## Time-of-day differences in central carbon metabolites of wild-type mouse quadriceps, ZT22 versus ZT10

Quadriceps muscle from 8-month-old male wild-type mice on chow was collected at ZT22, late in the dark phase when mice are active and feeding, and compared with muscle taken at ZT10, late in the light rest phase. Glycolytic, pentose phosphate and TCA cycle intermediates were measured by targeted HILIC triple-quadrupole mass spectrometry.

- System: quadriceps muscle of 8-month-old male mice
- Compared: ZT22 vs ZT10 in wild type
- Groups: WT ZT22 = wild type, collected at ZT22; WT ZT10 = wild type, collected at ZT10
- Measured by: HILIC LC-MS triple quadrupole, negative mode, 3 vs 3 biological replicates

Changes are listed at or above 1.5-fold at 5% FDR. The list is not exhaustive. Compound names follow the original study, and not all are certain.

Of 17 compounds tested, 6 were higher and none lower in “WT ZT22” than in “WT ZT10”.

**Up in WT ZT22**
Glucose 6-phosphate or Fructose 6-phosphate: 19×, 3/3 agree; Erythrose 4-phosphate: 13×, 3/3 agree; Glycerol 3-phosphate: 9.9×, 3/3 agree; Phosphoenolpyruvic acid: 5.9×, 3/3 agree; Sedoheptulose 7-phosphate: 3.2×, 3/3 agree; Glucose or Fructose: 1.9×, 3/3 agree.

The metabolites that pass the test are glycolytic and pentose phosphate intermediates, free hexose and glycerol 3-phosphate. They are led by hexose 6-phosphates, erythrose 4-phosphate and glycerol 3-phosphate, and all are higher at ZT22. This fits greater glucose uptake and flux in the fed, active phase. Phosphorylated intermediates turn over within seconds, so the size of the folds may also reflect how quickly the tissue was frozen.